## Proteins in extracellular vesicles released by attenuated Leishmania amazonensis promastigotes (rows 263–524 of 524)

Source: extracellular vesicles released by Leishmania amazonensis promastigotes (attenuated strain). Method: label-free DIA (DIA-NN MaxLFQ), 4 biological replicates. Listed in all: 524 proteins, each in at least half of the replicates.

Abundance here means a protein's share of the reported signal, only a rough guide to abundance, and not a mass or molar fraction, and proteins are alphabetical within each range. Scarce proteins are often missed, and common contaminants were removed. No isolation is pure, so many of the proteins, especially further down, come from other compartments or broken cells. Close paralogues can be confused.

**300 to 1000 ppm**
  LMXM_01_0480, Beta eliminating lyase,putative [E9AJD5]
  LMXM_04_0550, Uncharacterized protein [E9AK37]
  LMXM_06_0370, glutamine synthetase [E9AKR5]
  LMXM_07_0880, Protein kinase domain-containing protein [E9ALA5]
  LMXM_07_0900, non-specific serine/threonine protein kinase [E9ALA7]
  LMXM_08_0290, Superoxide dismutase [E9AMA8]
  LMXM_08_29_0867, Guanine deaminase [E9ALY9]
  LMXM_08_29_1720, Histone H2A [E9ALP9]
  LMXM_08_29_1760, Paraflagellar rod protein 1D [E9ALP7]
  LMXM_08_29_1800, Putative 40S ribosomal protein S15A [E9ALP4]
  LMXM_08_29_2300, Ubiquitin carboxyl-terminal hydrolase [E9ALJ4]
  LMXM_09_0520, Uncharacterized protein [E9AMQ3]
  LMXM_09_0840, Metal-dependent protein hydrolase [E9AMT5]
  LMXM_09_0891, Ubiquitin-ribosomal protein eL40 fusion protein [E9AMU1]
  LMXM_09_1070, protein-synthesizing GTPase [E9AMV9]
  LMXM_10_0219, Membrane-associated protein [E9AN31]
  LmxM_10_0380_1, Uncharacterized protein [E8NHQ5]
  LMXM_10_0420, Dihydroxyacetone kinase 1-like protein [E9AN48]
  LMXM_11_0100, serine--tRNA ligase [E9ANF6]
  LMXM_12_0630, Alanine aminotransferase [E9ANZ0]
  LMXM_13_1470, Uncharacterized protein [E9APH1]
  LMXM_13_1660, Chaperonin TCP20 [E9APJ0]
  LMXM_14_0190, Uncharacterized protein [E9APL2]
  LMXM_14_0350, Threonine synthase [E9APM8]
  LMXM_14_0390, Uncharacterized protein [E9APN2]
  LMXM_14_0850, Putative calpain-like cysteine peptidase (Putative cysteine peptidase, clan ca, family c2) [E9APT0]
  LMXM_14_1160, phosphopyruvate hydratase [E9APW3]
  LMXM_14_1320, Serine hydroxymethyltransferase [E9APY0]
  LMXM_15_0010, Histone H4 [E9APZ8]
  LMXM_15_0040, Lysine decarboxylase-like protein [E9AQ01]
  LMXM_15_0275, Ribonucleoprotein p18, mitochondrial,putative [E9AQ29]
  LMXM_15_1300, Ubiquitin hydrolase [E9AQC2]
  LMXM_16_0540, aspartate carbamoyltransferase [E9AQL2]
  LMXM_17_0200, adenylate cyclase [E9ARD7]
  LMXM_18_0680, Citrate synthase [E9ARK6]
  LMXM_19_0150, Protein kinase domain-containing protein [E9ARW6]
  LMXM_19_1420, Cysteine peptidase A (CBA) [E9AS96]
  LMXM_20_1190, Calpain-like cysteine peptidase [E9AUQ9]
  LMXM_21_0015, Histone H4 [E9AUW4]
  LMXM_21_0340, Mitochondrial processing peptidase alpha subunit,putative [E9AV01]
  LMXM_21_0760, Proteasome regulatory non-ATP-ase subunit 5,putative [E9AV44]
  LMXM_21_0980, Intraflagellar transport protein 172 [E9AV82]
  LMXM_21_1770, ATP synthase F1 subunit gamma protein [E9AVH3]
  LMXM_22_0730, Uncharacterized protein [E9AVQ7]
  LMXM_23_0260, argininosuccinate synthase [E9AW29]
  LMXM_23_1220, T-complex protein 1 subunit gamma [E9AWE0]
  LMXM_23_1410, Succinate dehydogenase/fumarate reductase N-terminal domain-containing protein [E9AWG1]
  LMXM_24_0370, Aspartate aminotransferase [E9AWM7]
  LMXM_24_0640, Kinesin-like protein [E9AWQ4]
  LMXM_24_1930, Uncharacterized protein [E9AX39]
  LMXM_25_0490, RNA-binding protein, putative, UPB1 [E9AXC6]
  LMXM_25_0680, Myosin heavy chain kinase c-like protein [E9AXE5]
  LMXM_25_0720, Eukaryotic translation initiation factor 5A [E9AXF0]
  LMXM_26_0170, 60S ribosomal protein L7 [E9AXZ8]
  LMXM_26_0320, C-1-tetrahydrofolate synthase, cytoplasmic,putative [E9AY14]
  LMXM_26_0380, Regulator of Vps4 activity in the MVB pathway protein [E9AY20]
  LMXM_26_0800, Glutathione peroxidase [E9AY59]
  LMXM_26_0830, Asparagine synthetase a [E9AY61]
  LMXM_26_0880, Putative 40S ribosomal protein S16 [E9AY66]
  LMXM_26_1180, Uncharacterized protein [E9AY97]
  LMXM_27_0650, Transmembrane protein [E9AYW6]
  LMXM_27_1440, Snf7-like protein [E9AZ49]
  LMXM_27_2030, Branched-chain-amino-acid aminotransferase [E9AZA7]
  LMXM_28_1200, Glucose-regulated protein 78 [E9AZT9]
  LMXM_28_2740, Antigen LACK [E8NHN2]
  LMXM_28_2860, Malate dehydrogenase [E9B0A8]
  LMXM_29_0380, Phosphatase 2C [E9B0G2]
  LMXM_29_3130, valine--tRNA ligase [E9B187]
  LMXM_29_3470, non-specific serine/threonine protein kinase [E9B1C3]
  LMXM_30_1130, N-acyl-L-amino acid amidohydrolase [E9B1R0]
  LMXM_30_1395, Zinc finger LSD1-type domain-containing protein [E9B1T8]
  LMXM_30_1840, Protein kinase domain-containing protein [E9B1Y2]
  LMXM_30_2790, ADP-ribosylation factor [E9B278]
  LMXM_30_2960, non-specific serine/threonine protein kinase [E9B296]
  LMXM_31_0400, Probable eukaryotic initiation factor 4A [E9B2G1]
  LMXM_31_0890, Ethanolamine-phosphate cytidylyltransferase [E9B2L3]
  LMXM_31_0960, Ubiquitin-conjugating enzyme protein [E9B2M0]
  LMXM_31_1810, non-specific serine/threonine protein kinase [E9B2V8]
  LMXM_31_2160, V-SNARE coiled-coil homology domain-containing protein [E9B2Z7]
  LMXM_32_0210, Uncharacterized protein [E9B3J9]
  LMXM_32_2150, Uncharacterized protein [E9B453]
  LMXM_33_1520, P25-alpha [E9B4X7]
  LMXM_33_2530, Flagellar attachment zone protein 1 conserved domain-containing protein [E9B544]
  LMXM_34_0020, Pyruvate kinase [E9B5P0]
  LMXM_34_0050, 3-methyl-2-oxobutanoate dehydrogenase (2-methylpropanoyl-transferring) [E9B5P3]
  LMXM_34_0550, Proteophosphoglycan ppg1 [E9B5T6]
  LMXM_34_0580, Conserved SNF-7-like protein [E9B5T9]
  LMXM_34_1010, non-specific serine/threonine protein kinase [E9B5Y1]
  LMXM_34_1190, fumarate reductase (NADH) [E9B5Z8]
  LMXM_34_1540, Reiske iron-sulfur protein [E9B632]
  LMXM_34_2080, Calcium motive p-type ATPase [E9B686]
  LMXM_34_3230, plant cystathionine gamma-synthase [E9B6K2]
  LMXM_34_3840, Proteasome subunit beta [E9B6R2]
  LMXM_36_0070, Stress-inducible protein STI1 homolog [E9ASC5]
  LMXM_36_1170, Uncharacterized protein [E9ASN7]
  LMXM_36_1430, Translation elongation factor 1-beta [E9ASR3]
  LMXM_36_1960, Phosphomannomutase [E9ASX1]
  LMXM_36_5010, Small ribosomal subunit protein uS2 [E9ATT5]
  LMXM_36_6180, Sucrase/ferredoxin-like family protein [E9AU53]
  LMXM_36_6390, Methylenetetrahydrofolate reductase [E9AU75]
  LMXM_36_6480, Histidine secretory acid phosphatase [E9AU82]

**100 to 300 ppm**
  ABCG1, ATP-binding cassette protein subfamily G, member 1 [E9AKN6]
  LMXM_02_0570, Protein kinase domain-containing protein [E9AJL9]
  LMXM_04_0030, cAMP-specific phosphodiesterase [E9AJY5]
  LMXM_04_0130, Surface antigen-like protein [E9AJZ9]
  LMXM_04_0240, GRAM domain-containing protein [E9AK06]
  LMXM_04_0450, Calpain-like cysteine peptidase [E9AK26]
  LMXM_05_0060, Major vault protein [E9AKB0]
  LMXM_05_0740, Vta1/callose synthase N-terminal domain-containing protein [E9AKI0]
  LMXM_06_0870, Arginine N-methyltransferase, type III [E9AKW5]
  LMXM_06_0980, Leucine-rich repeat protein (LRRP) [E9AKX6]
  LMXM_07_0640, Uncharacterized protein [E9AL77]
  LMXM_07_0680, Small ribosomal subunit protein uS4 [E9AL81]
  LMXM_08_0030, Qc-SNARE protein [E9AM81]
  LMXM_08_0410, Uncharacterized protein [E9AMC0]
  LMXM_08_1110, Stress-induced protein sti1 [E9AMI1]
  LMXM_08_1225, Uncharacterized protein [E9AMJ6]
  LMXM_08_29_0660, Flagellar radial spoke protein-like [E9AM12]
  LMXM_08_29_1160, Tryparedoxin [E9ALV7]
  LMXM_09_0340, CHASE domain-containing protein [E9AMN3]
  LMXM_09_0440, Hypothetical tetratricopeptide repeat protein [E9AMP5]
  LMXM_09_0890, Phospholipid transporting ATPase-like protein,putative [E9AMU0]
  LMXM_10_1160, Rab1 small GTP-binding protein [E9ANC6]
  LMXM_10_1270, Uncharacterized protein [E9ANE1]
  LMXM_11_0750, MIT domain-containing protein [E9ANM0]
  LMXM_11_0870, Kinesin [E9ANN1]
  LMXM_11_0960, 40S ribosomal protein S5 [E9ANP0]
  LMXM_11_1000, Pyruvate, phosphate dikinase [E9ANP4]
  LMXM_13_0560, 60S ribosomal protein L18 [E9AP80]
  LMXM_13_1220, 40S ribosomal protein S4 [E9APE6]
  LMXM_13_1360, Uncharacterized protein [E9APG0]
  LMXM_13_1390, Metallo-beta-lactamase domain-containing protein [E9APG3]
  LMXM_13_1610, Kinesin-like protein [E9API5]
  LMXM_15_0770, non-specific serine/threonine protein kinase [E9AQ75]
  LMXM_15_0890, ABC transporter [E9AQ88]
  LMXM_15_1440, glutamine--tRNA ligase [E9AQD9]
  LMXM_15_1450, DNA sliding clamp PCNA [E9AQE0]
  LMXM_17_0010, Uncharacterized protein [E9ARC2]
  LMXM_17_1030, Uncharacterized protein [E9AR75]
  LMXM_17_1160, UTP-monosaccharide-1-phosphate uridylyltransferase [E9AR88]
  LMXM_18_0990, UTP--glucose-1-phosphate uridylyltransferase [E9ARN6]
  LMXM_18_1210, proline--tRNA ligase [E9ARQ8]
  LMXM_19_1160, Uncharacterized protein [E9AS67]
  LMXM_19_1290, Band 7 domain-containing protein [E9AS80]
  LMXM_20_0560, CTP synthase [E9AUK0]
  LMXM_20_1280, Calpain-like cysteine peptidase [E9AUR8]
  LMXM_21_1250, Adenylate kinase [E9AVA9]
  LMXM_21_1555, Letm1 RBD domain-containing protein [E9AVE2]
  LMXM_21_1700, Proteasome subunit alpha type [E9AVG6]
  LMXM_22_0410, MRH domain-containing protein [E9AVM5]
  LMXM_22_0620, Proteasome regulatory ATPase subunit 5 [E9AVP4]
  LMXM_22_1360, Farnesyl pyrophosphate synthase [E9AVW8]
  LMXM_22_1520, Putative 40S ribosomal protein L14 [E9AVY4]
  LMXM_23_0540, Acetyl-coenzyme A synthetase [E9AW57]
  LMXM_23_1165, Coronin [E9AWD4]
  LMXM_24_1730, Protein kinase domain-containing protein [E9AX18]
  LMXM_24_2210, Putative 60S ribosomal protein L12 [E9AX67]
  LMXM_25_0200, Uncharacterized protein [E9AX96]
  LMXM_25_0910, Peptidyl-prolyl cis-trans isomerase [E9AXG9]
  LMXM_25_1710, Pyruvate dehydrogenase E1 component subunit beta [E9AXQ3]
  LMXM_26_0740, RCC1-like domain-containing protein [E9AY53]
  LMXM_26_2060, Protein kinase domain-containing protein [E9AYI6]
  LMXM_26_2260, Syntaxin binding protein 1 [E9AYK6]
  LMXM_28_0110, Proteasome subunit beta [E9AZH2]
  LMXM_28_0980, P27 protein [E9AZR4]
  LMXM_28_2370, Serine hydroxymethyltransferase [E9B057]
  LMXM_29_2845, Uncharacterized protein [E9B158]
  LMXM_30_0140, Ubiquitin carboxyl-terminal hydrolase [E9B1G2]
  LMXM_30_0680, C2 domain-containing protein [E9B1L9]
  LMXM_30_2650, Acetoin dehydrogenase e3 component-like protein [E9B264]
  LMXM_31_0050, Uncharacterized protein [E9B2C5]
  LMXM_31_0270, Uncharacterized protein [E9B2E8]
  LMXM_31_0390, Proteasome regulatory non-ATP-ase subunit 8,putative [E9B2G0]
  LMXM_31_2690, Ribosomal protein L27 [E9B348]
  LMXM_32_1710, Protein kinase [E9B408]
  LMXM_32_1840, Small GTP-binding protein Rab18 [E9B420]
  LMXM_34_1410, threonine--tRNA ligase [E9B620]
  LMXM_34_2090, Kinesin [E9B687]
  LMXM_34_4400, Snf7 [E9B6X0]
  LMXM_36_1150, Endonuclease/exonuclease/phosphatase [E9ASN5]
  LMXM_36_1530, non-specific serine/threonine protein kinase [E9ASS3]
  LMXM_36_2590, Membrane-bound acid phosphatase 2 [E9AT36]
  LMXM_36_5100, Uncharacterized protein [E9ATU4]
  LMXM_36_5150, Kinesin motor domain-containing protein [E9ATU9]
  LMXM_36_6250, Small G-protein [E9AU60]
  LMXM_36_6270, Chaperone protein DNAj [E9AU61]

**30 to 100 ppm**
  LMXM_01_0010, Uncharacterized protein [E9AJ87]
  LMXM_06_0620, Damage-control phosphatase ARMT1-like metal-binding domain-containing protein [E9AKU1]
  LMXM_08_29_0510, Cofilin-like protein [E9AM28]
  LMXM_08_29_1500, Nodulin-like domain-containing protein [E9ALS3]
  LMXM_08_29_2150, Protein kinase domain-containing protein [E9ALK8]
  LMXM_09_1120, Mitochondrial RNA binding protein 2 [E9AMW3]
  LMXM_10_0290, Isocitrate dehydrogenase [NADP] [E9AN39]
  LMXM_10_0780, Uncharacterized protein [E9AN88]
  LMXM_10_0850, Nuclear transport factor 2 [E9AN95]
  LMXM_11_1170, Eukaryotic release factor 3 [E9ANQ6]
  LMXM_12_0990, Surface antigen protein [E9AP08]
  LMXM_12_1200, Uncharacterized protein [E9AP20]
  LMXM_13_1090, 26S proteasome regulatory subunit 4 homolog [E9APD3]
  LMXM_13_1530, Phospholipid-transporting ATPase [E9APH7]
  LMXM_14_0560, Uncharacterized protein [E9APQ0]
  LMXM_15_0300, Ecotin [E9AQ32]
  LMXM_15_0990, Succinate dehydrogenase [E9AQ98]
  LMXM_15_1000, 60S ribosomal protein L6 [E9AQ99]
  LMXM_17_0190, adenylate cyclase [E9AQY0]
  LMXM_18_0580, Peroxisomal enoyl-coa hydratase [E9ARJ5]
  LMXM_19_0060, Small ribosomal subunit protein uS5 [E9ARV7]
  LMXM_21_0060, Uncharacterized protein [E9AUX2]
  LMXM_21_1430, 2-oxoisovalerate dehydrogenase subunit alpha [E9AVC7]
  LMXM_21_1552, RNA helicase [E9AVE1]
  LMXM_23_0270, Pteridine reductase [E9AW30]
  LMXM_23_0380, ABC transporter-like protein [E9AW42]
  LMXM_23_1490, Leucine-rich repeat protein (LRRP) [E9AWI1]
  LMXM_24_1570, RRM domain-containing protein [E9AX02]
  LMXM_27_0660, Uncharacterized protein [E9AYW7]
  LMXM_27_1250, Serine-threonine kinase receptor-associated protein [E9AZ28]
  LMXM_28_0560, VPS37 C-terminal domain-containing protein [E9AZL7]
  LMXM_28_0960, 40S ribosomal protein S14 [E9AZR2]
  LMXM_28_2430, Vacuolar proton pump subunit B [E9B064]
  LMXM_30_0250, ATP-dependent RNA helicase [E9B1H5]
  LMXM_30_0580, Amino acid transporter aATP11 [E9B1K9]
  LMXM_30_2020, Succinyl-diaminopimelate desuccinylase-like protein [E9B201]
  LMXM_30_2310, 3'-nucleotidase/nuclease [E9B231]
  LMXM_30_2970, Acetyl-CoA carboxylase [E9B297]
  LMXM_31_1580, mannose-6-phosphate isomerase [E9B2T4]
  LMXM_31_3890, Cysteine protease [E9B3G7]
  LMXM_32_1940, Transmembrane protein [E9B431]
  LMXM_32_2270, Uncharacterized protein [E9B466]
  LMXM_33_3020, non-specific serine/threonine protein kinase [E9B591]
  LMXM_34_1390, OTU domain-containing protein [E9B618]
  LMXM_36_2360, Tyrosine aminotransferase [E9AT13]
  LMXM_36_3800, Aminomethyltransferase [E9ATG2]
  LMXM_36_4200, Arrestin-like N-terminal domain-containing protein [E9ATK4]
  LMXM_36_4370, HECT domain-containing protein [E9ATM1]
  LMXM_36_5360, 2-methoxy-6-polyprenyl-1,4-benzoquinol methylase, mitochondrial [E9ATX0]

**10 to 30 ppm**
  LMXM_03_0770, Ubiquitin-like domain-containing protein [E9AJW0]
  LMXM_07_0010, Ubiquitin-like modifier-activating enzyme ATG7 [E9AL10]
  LMXM_07_0520, QA-SNARE protein putative [E9AL64]
  LMXM_08_29_2050, Uncharacterized protein [E9ALL8]
  LMXM_08_29_2670, non-specific serine/threonine protein kinase [E9ALF7]
  LMXM_14_0490, Amastin-like surface protein-like protein [E9APP3]
  LMXM_15_0970, Ubiquitin-like modifier-activating enzyme 5 [E9AQ96]
  LMXM_18_1380, pyruvate dehydrogenase (acetyl-transferring) [E9ARS2]
  LMXM_19_0370, Uncharacterized protein [E9ARY9]
  LMXM_23_0450, Permease-like protein [E9AW48]
  LMXM_23_0550, Ubiquitin-activating enzyme e1 [E9AW70]
  LMXM_27_0540, Amastin-like surface protein-like protein [E9AYV5]
  LMXM_27_2090, Transmembrane protein [E9AZB5]
  LMXM_28_1840, Probable methylthioribulose-1-phosphate dehydratase [E9B003]
  LMXM_29_3500, S-adenosylmethionine synthase [E9B1C6]
  LMXM_33_0010, Uncharacterized protein [E9B4G7]
  LMXM_33_0190, DUF1935 domain-containing protein [E9B4I7]

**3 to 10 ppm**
  LMXM_15_0820, Rab geranylgeranyl transferase component A [E9AQ80]
  LMXM_16_0900, Flagellar calcium-binding protein EF-hand domain-containing protein [E9AQP9]
  LMXM_18_0700, Phosphatase 2A Regulatory Subunit A helical domain-containing protein [E9ARK4]
  LMXM_21_1090, T-complex protein 1 subunit delta [E9AV93]
  LMXM_22_1460, I/6 autoantigen-like protein [E9AVX8]
  LMXM_27_1130, Intraflagellar transport protein IFT88 [E9AZ16]
  LMXM_29_1580, PH domain-containing protein [E9B0T2]

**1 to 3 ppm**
  LMXM_15_1190, Cyclic nucleotide-binding domain-containing protein [E9AQA9]
  LMXM_32_0610, Paraflagellar rod component [E9B3P3]
  LMXM_34_5270, Uncharacterized protein [E9B753]